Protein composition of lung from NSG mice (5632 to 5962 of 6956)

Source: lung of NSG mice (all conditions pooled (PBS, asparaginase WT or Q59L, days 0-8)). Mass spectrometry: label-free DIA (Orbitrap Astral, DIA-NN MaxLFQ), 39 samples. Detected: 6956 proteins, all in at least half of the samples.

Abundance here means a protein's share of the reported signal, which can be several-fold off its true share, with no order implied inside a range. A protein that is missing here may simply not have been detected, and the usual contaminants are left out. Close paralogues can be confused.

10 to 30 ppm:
• 9930111J21Rik1 RIKEN cDNA 9930111J21 gene 1
• Abcc10 ATP-binding cassette sub-family C member 10
• Abcd4 Lysosomal cobalamin transporter ABCD4
• Adamtsl1 ADAMTS-like protein 1
• Adck1 AarF domain-containing protein kinase 1
• Adhfe1 Hydroxyacid-oxoacid transhydrogenase, mitochondrial
• Ankrd28 Serine/threonine-protein phosphatase 6 regulatory ankyrin repeat subunit A
• Ap5b1 AP-5 complex subunit beta-1
• Apbb2 Amyloid beta precursor protein binding family B member 2
• Apc Adenomatous polyposis coli protein
• Arhgap10 Rho GTPase-activating protein 10
• Arhgef10 Rho guanine nucleotide exchange factor 10
• Arhgef10l Rho guanine nucleotide exchange factor 10-like protein
• Bcl9l B-cell CLL/lymphoma 9-like protein
• Bloc1s3 Biogenesis of lysosome-related organelles complex 1 subunit 3
• Bptf Bromodomain PHD finger transcription factor
• Brd8 Bromodomain-containing protein 8
• C1galt1 Glycoprotein-N-acetylgalactosamine 3-beta-galactosyltransferase 1
• C1galt1c1 C1GALT1-specific chaperone 1
• C1ra Complement C1r-A subcomponent
• Card10 Caspase recruitment domain-containing protein 10
• Cdk12 Cyclin-dependent kinase 12
• Cebpb CCAAT/enhancer-binding protein beta
• Cep128 Centrosomal protein of 128 kDa
• Chdh Choline dehydrogenase, mitochondrial
• Cnot2 CCR4-NOT transcription complex subunit 2
• Crp C-reactive protein
• Csgalnact2 Chondroitin sulfate N-acetylgalactosaminyltransferase 2
• Cttnbp2 Cortactin-binding protein 2
• Cul7 Cullin-7
• Cyp7b1 Cytochrome P450 7B1
• Dennd5b DENN domain-containing protein 5B
• Dhrsx Polyprenol dehydrogenase
• Dhx35 Probable ATP-dependent RNA helicase DHX35
• Dhx37 DEAH (Asp-Glu-Ala-His) box polypeptide 37
• Dnah9 Dynein, axonemal, heavy chain 9
• Eed Polycomb protein EED
• Eepd1 Endonuclease/exonuclease/phosphatase family domain-containing protein 1
• Eif2ak4 eIF-2-alpha kinase GCN2
• Eif4ebp2 Eukaryotic translation initiation factor 4E-binding protein 2
• Epha4 Ephrin type-A receptor 4
• Erbb3 Receptor tyrosine-protein kinase erbB-3
• Exoc3l1 Exocyst complex component 3-like protein
• Fam118b Protein FAM118B
• Fam120b Constitutive coactivator of peroxisome proliferator-activated receptor gamma
• Fam151b Protein FAM151B
• Fam98a Protein FAM98A
• Fbxl20 F-box/LRR-repeat protein 20
• Fgfr3 Fibroblast growth factor receptor 3
• Fntb Protein farnesyltransferase subunit beta
• Fto Alpha-ketoglutarate-dependent dioxygenase FTO
• Ftsj3 pre-rRNA 2'-O-ribose RNA methyltransferase FTSJ3
• Fv4 Retrovirus-related Env polyprotein from Fv-4 locus
• Fyttd1 UAP56-interacting factor
• Ggps1 Geranylgeranyl pyrophosphate synthase
• Glce D-glucuronyl C5-epimerase
• Gp6 Platelet glycoprotein VI
• Gpc6 Glypican-6
• Hdac4 Histone deacetylase 4
• Heca Hdc homolog, cell cycle regulator
• Hltf Helicase-like transcription factor
• Hook1 Protein Hook homolog 1
• Hook2 Protein Hook homolog 2
• Hrc Histidine rich calcium binding protein
• Iba57 Iron-sulfur cluster assembly factor IBA57, mitochondrial
• Ift172 Intraflagellar transport protein 172 homolog
• Ift70a2 Intraflagellar transport protein 70A2
• Il1rn Interleukin-1 receptor antagonist protein
• Il36g Interleukin-36 gamma
• Inhbe Inhibin beta E chain
• Ip6k1 Inositol hexakisphosphate kinase 1
• Ipo8 Importin-8
• Irak1 Interleukin-1 receptor-associated kinase 1
• Isca1 Iron-sulfur cluster assembly 1 homolog, mitochondrial
• Itpkc Inositol-trisphosphate 3-kinase C
• Iyd Iodotyrosine deiodinase 1
• Kiaa1671 Uncharacterized protein KIAA1671
• Klf13 Krueppel-like factor 13
• Klhl22 Kelch-like protein 22
• Lad1 Ladinin-1
• Lepr Leptin receptor
• Lgi3 Leucine-rich repeat LGI family member 3
• Limk1 LIM domain kinase 1
• Lrrn4 Leucine-rich repeat neuronal protein 4
• Lsg1 Large subunit GTPase 1 homolog
• Lysmd2 LysM and putative peptidoglycan-binding domain-containing protein 2
• Map3k3 Mitogen-activated protein kinase kinase kinase 3
• Mapda N6-Methyl-AMP deaminase
• Mast3 Microtubule-associated serine/threonine-protein kinase 3
• Mb21d2 Nucleotidyltransferase MB21D2
• Mcm3ap Germinal-center associated nuclear protein
• Mdm1 Nuclear protein MDM1
• Med14 Mediator of RNA polymerase II transcription subunit 14
• Med25 Mediator of RNA polymerase II transcription subunit 25
• Mef2d Myocyte-specific enhancer factor 2D
• Mest Mesoderm-specific transcript protein
• Mettl3 N(6)-adenosine-methyltransferase catalytic subunit METTL3
• Mgrn1 E3 ubiquitin-protein ligase MGRN1
• Micall1 MICAL-like protein 1
• Mien1 Migration and invasion enhancer 1
• Minpp1 Multiple inositol polyphosphate phosphatase 1
• Mnat1 CDK-activating kinase assembly factor MAT1
• Morc3 MORC family CW-type zinc finger protein 3
• Mphosph10 U3 small nucleolar ribonucleoprotein protein MPP10
• Mre11 Double-strand break repair protein MRE11
• Mrpl1 Large ribosomal subunit protein uL1m
• Mrpl46 Large ribosomal subunit protein mL46
• Msmo1 Methylsterol monooxygenase 1
• Mtif2 Translation initiation factor IF-2, mitochondrial
• Mtnd5 NADH-ubiquinone oxidoreductase chain 5
• Mtres1 Mitochondrial transcription rescue factor 1
• Mtx3 Metaxin
• Mustn1 Musculoskeletal embryonic nuclear protein 1
• Nat8f7/Nat8f3 N-acetyltransferase family 8 member 7
• Nat9 Alpha/beta-tubulin-N-acetyltransferase 9
• Nav2
• Ncapd2 Condensin complex subunit 1
• Neu1 Sialidase-1
• Nfrkb Nuclear factor related to kappa-B-binding protein
• Nip7 60S ribosome subunit biogenesis protein NIP7 homolog
• Noc2l Nucleolar complex protein 2 homolog
• Nova2 RNA-binding protein Nova-2
• Nr2c2 Nuclear receptor subfamily 2 group C member 2
• Osbpl5 Oxysterol-binding protein-related protein 5
• Oscp1 Protein OSCP1
• Pan3 PAN2-PAN3 deadenylation complex subunit Pan3
• Paxbp1 PAX3- and PAX7-binding protein 1
• Pcdhga11 Protocadherin gamma A11
• Pcdhgb7 Protocadherin gamma B7
• Pdcd11 Protein RRP5 homolog
• Pde8a High affinity cAMP-specific and IBMX-insensitive 3',5'-cyclic phosphodiesterase 8A
• Pex6 Peroxisomal ATPase PEX6
• Pfkfb3 6-phosphofructo-2-kinase/fructose-2,6-biphosphatase 3
• Phaf1 Phagosome assembly factor 1
• Pheta2 Sesquipedalian-2
• Phf14 PHD finger protein 14
• Phkg2 Phosphorylase b kinase gamma catalytic chain, liver/testis isoform
• Pigo GPI ethanolamine phosphate transferase 3, catalytic subunit
• Pigr Polymeric immunoglobulin receptor
• Pla2g6 85/88 kDa calcium-independent phospholipase A2
• Pla2r1 Secretory phospholipase A2 receptor
• Plac9 Placenta-specific protein 9
• Plekhd1 Pleckstrin homology domain-containing family D member 1
• Poglut2 Protein O-glucosyltransferase 2
• Pola1 DNA polymerase alpha catalytic subunit
• Polr3e DNA-directed RNA polymerase III subunit RPC5
• Polr3f DNA-directed RNA polymerase III subunit RPC6
• Ppig Peptidyl-prolyl cis-trans isomerase G
• Ppm1l Protein phosphatase 1L
• Pram1 PML-RARA-regulated adapter molecule 1
• Prkag2 5'-AMP-activated protein kinase subunit gamma-2
• Prmt3 Protein arginine N-methyltransferase 3
• Prune2 Protein prune homolog 2
• Pstpip1 Proline-serine-threonine phosphatase-interacting protein 1
• Pus7l Pseudouridylate synthase PUS7L
• Q3UE31 Uncharacterized protein KIAA0930 homolog
• Qrsl1 Glutamyl-tRNA(Gln) amidotransferase subunit A, mitochondrial
• Rabggtb Geranylgeranyl transferase type-2 subunit beta
• Rabl2 Rab-like protein 2A
• Rap2b Ras-related protein Rap-2b
• Rasa2 Ras GTPase-activating protein 2
• Rasa4 Ras GTPase-activating protein 4
• Rasl12 Ras-like protein family member 12
• Rbm15b Putative RNA-binding protein 15B
• Rbm34 RNA-binding protein 34
• Rbpj Recombining binding protein suppressor of hairless
• Rcbtb2 RCC1 and BTB domain-containing protein 2
• Rexo4 RNA exonuclease 4
• Rictor Rapamycin-insensitive companion of mTOR
• Riox1 Ribosomal oxygenase 1
• Rrp1 Ribosomal RNA processing protein 1 homolog A
• Rrp12 RRP12-like protein
• Rsf1 Remodeling and spacing factor 1
• Rtn4ip1 NAD(P)H oxidoreductase RTN4IP1, mitochondrial
• Samd4b Protein Smaug homolog 2
• Scnn1a Epithelial sodium channel subunit alpha
• Sde2 Splicing regulator SDE2
• Secisbp2l Selenocysteine insertion sequence-binding protein 2-like
• Sema4f Semaphorin-4F
• Serpine1 Plasminogen activator inhibitor 1
• Setd1a Histone-lysine N-methyltransferase SETD1A
• Sgcg Gamma-sarcoglycan
• Sh3gl2 Endophilin-A1
• Shroom4 Protein Shroom4
• Sigirr Single Ig IL-1-related receptor
• Sike1 Suppressor of IKBKE 1
• Slc6a2 Sodium-dependent noradrenaline transporter
• Snip1 Smad nuclear-interacting protein 1
• Snx15 Sorting nexin-15
• Snx33 Sorting nexin-33
• Sorcs2 VPS10 domain-containing receptor SorCS2
• Spata6l Spermatogenesis associated 6-like protein
• Spats2l SPATS2-like protein
• Speg Striated muscle-specific serine/threonine-protein kinase
• Spg11 Spatacsin
• Spg7 Mitochondrial inner membrane m-AAA protease component paraplegin
• Srcap Snf2-related CREBBP activator protein
• Srpk1 SRSF protein kinase 1
• Steep1 STING ER exit protein
• Stn1 CST complex subunit STN1
• Strbp Spermatid perinuclear RNA-binding protein
• Stx2 Syntaxin-2
• Syf2 Pre-mRNA-splicing factor SYF2
• Szt2 KICSTOR complex protein SZT2
• Taf2 Transcription initiation factor TFIID subunit 2
• Taf6l TAF6-like RNA polymerase II p300/CBP-associated factor-associated factor 65 kDa subunit 6L
• Tanc2 Protein TANC2
• Tasor Protein TASOR
• Tbc1d20 TBC1 domain family member 20
• Thoc3 THO complex subunit 3
• Timm23 Mitochondrial import inner membrane translocase subunit Tim23
• Tm7sf2 Delta(14)-sterol reductase TM7SF2
• Tmub1 Transmembrane and ubiquitin-like domain-containing protein 1
• Tnip1 TNFAIP3-interacting protein 1
• Top2a DNA topoisomerase 2-alpha
• Trex1 Three-prime repair exonuclease 1
• Trmt1l tRNA (guanine(27)-N(2))-dimethyltransferase
• Tsc1 Hamartin
• Tubgcp4 Gamma-tubulin complex component 4
• Tut1 Speckle targeted PIP5K1A-regulated poly(A) polymerase
• Txnrd2 Thioredoxin reductase 2, mitochondrial
• Ubap1 Ubiquitin-associated protein 1
• Ube2v1 Ubiquitin-conjugating enzyme E2 variant 1
• Ubxn4 UBX domain-containing protein 4
• Uhrf2 E3 ubiquitin-protein ligase UHRF2
• Unk RING finger protein unkempt homolog
• Uri1 Unconventional prefoldin RPB5 interactor
• Utp15 U3 small nucleolar RNA-associated protein 15 homolog
• Vav2 Guanine nucleotide exchange factor VAV2
• Vill Villin-like protein
• Wdr3 WD repeat-containing protein 3
• Wdr4 tRNA (guanine-N(7)-)-methyltransferase non-catalytic subunit WDR4
• Wdr70 WD repeat-containing protein 70
• Xxylt1 Xyloside xylosyltransferase 1
• Yif1a Protein YIF1A
• Zbtb7a Zinc finger and BTB domain-containing protein 7A
• Zfand1 AN1-type zinc finger protein 1
• Zfp36l1 mRNA decay activator protein ZFP36L1
• Zfp512b
• Zfyve26 Zinc finger FYVE domain-containing protein 26

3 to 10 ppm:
• Afmid Kynurenine formamidase
• Alpl Alkaline phosphatase, tissue-nonspecific isozyme
• Arl6ip6 ADP-ribosylation factor-like protein 6-interacting protein 6
• Atp8b1 Phospholipid-transporting ATPase IC
• Bmper BMP-binding endothelial regulator protein
• Cacna1c Voltage-dependent L-type calcium channel subunit alpha-1C
• Cass4 Cas scaffolding protein family member 4
• Ccdc9b Coiled-coil domain-containing protein 9B
• Ccnt1 Cyclin-T1
• Ces1e Carboxylesterase 1E
• Chd7 Chromodomain-helicase-DNA-binding protein 7
• Chrdl1 Chordin-like protein 1
• Chst12 Carbohydrate sulfotransferase 12
• Clcn7 H(+)/Cl(-) exchange transporter 7
• Col7a1 Collagen alpha-1(VII) chain
• Ddhd1 Phospholipase DDHD1
• Ddx56 Probable ATP-dependent RNA helicase DDX56
• Def6 Differentially expressed in FDCP 6
• Dennd4a DENN domain containing 4A
• Dennd5a DENN domain-containing protein 5A
• Dtnb Dystrobrevin beta
• Efhc1 EF-hand domain-containing protein 1
• Eif4e2 Eukaryotic translation initiation factor 4E type 2
• Eif4ebp1 Eukaryotic translation initiation factor 4E-binding protein 1
• Emilin2 EMILIN-2
• Fam76b Protein FAM76B
• Farp2 FERM, ARHGEF and pleckstrin domain-containing protein 2
• Fars2 Phenylalanine--tRNA ligase, mitochondrial
• Fgfr1op2 FGFR1 oncogene partner 2 homolog
• Frem1 FRAS1-related extracellular matrix protein 1
• Fuca2 Plasma alpha-L-fucosidase
• Gimap1 GTPase IMAP family member 1
• Gpatch8 G patch domain-containing protein 8
• Gpt2 Alanine aminotransferase 2
• Hddc3 Guanosine-3',5'-bis(diphosphate) 3'-pyrophosphohydrolase MESH1
• Hlcs Biotin--protein ligase
• Inpp4b Type II inositol 3,4-bisphosphate 4-phosphatase
• Ints5 Integrator complex subunit 5
• Kazn Kazrin
• Kdm3a Lysine-specific demethylase 3A
• Khnyn Protein KHNYN
• Kiaa0319l Dyslexia-associated protein KIAA0319-like protein
• Lsm14b Protein LSM14 homolog B
• Mapk7 Mitogen-activated protein kinase 7
• Mars2 Methionine--tRNA ligase, mitochondrial
• Med27 Mediator of RNA polymerase II transcription subunit 27
• Med30 Mediator of RNA polymerase II transcription subunit 30
• Mgmt Methylated-DNA--protein-cysteine methyltransferase
• Mrtfa Myocardin-related transcription factor A
• Nadsyn1 Glutamine-dependent NAD(+) synthetase
• Ncoa1 Nuclear receptor coactivator 1
• Nebl Nebulette
• Npr2 Atrial natriuretic peptide receptor 2
• Nsd3 Histone-lysine N-methyltransferase NSD3
• P3h3 Prolyl 3-hydroxylase 3
• Pex11b Peroxisomal membrane protein 11B
• Pfkfb1 6-phosphofructo-2-kinase/fructose-2,6-bisphosphatase 1
• Pign GPI ethanolamine phosphate transferase 1
• Pitpnm3 Membrane-associated phosphatidylinositol transfer protein 3
• Polr2g DNA-directed RNA polymerase II subunit RPB7
• Pomp Proteasome maturation protein
• Qrich1 Transcriptional regulator QRICH1
• Rb1cc1 RB1-inducible coiled-coil protein 1
• Rflnb Refilin-B
• Rgl1 Ral guanine nucleotide dissociation stimulator-like 1
• Rpl7l1 Large ribosomal subunit protein uL30-like 1
• Rrp8 Ribosomal RNA-processing protein 8
• Sema4b Semaphorin-4B
• Sgip1 SH3-containing GRB2-like protein 3-interacting protein 1
• Shb SH2 domain-containing adapter protein B
• Slc22a23 Solute carrier family 22 member 23
• Slc25a15 Mitochondrial ornithine transporter 1
• Slc25a19 Mitochondrial thiamine pyrophosphate carrier
• Slc25a23 Mitochondrial adenyl nucleotide antiporter SLC25A23
• Slc35a1 CMP-sialic acid transporter
• Sp140 Sp140 nuclear body protein
• St3gal4 CMP-N-acetylneuraminate-beta-galactosamide-alpha-2,3-sialyltransferase 4
• Syde1 Rho GTPase-activating protein SYDE1
• Taf15 TAF15 RNA polymerase II, TATA box binding protein (TBP)-associated factor
• Thg1l Probable tRNA(His) guanylyltransferase
• Tmem209 Transmembrane protein 209
• Traf2 TNF receptor-associated factor 2
• Trim14 Tripartite motif-containing protein 14
• Ttyh3 Protein tweety homolog 3
• Ubqln4 Ubiquilin-4
• Uqcc6 Ubiquinol-cytochrome c reductase complex assembly factor 6
• Usp16 Ubiquitin carboxyl-terminal hydrolase 16
• Vrk2 Serine/threonine-protein kinase VRK2
• Wwox WW domain-containing oxidoreductase
• Wwtr1 WW domain-containing transcription regulator protein 1
• Zdhhc17 Palmitoyltransferase ZDHHC17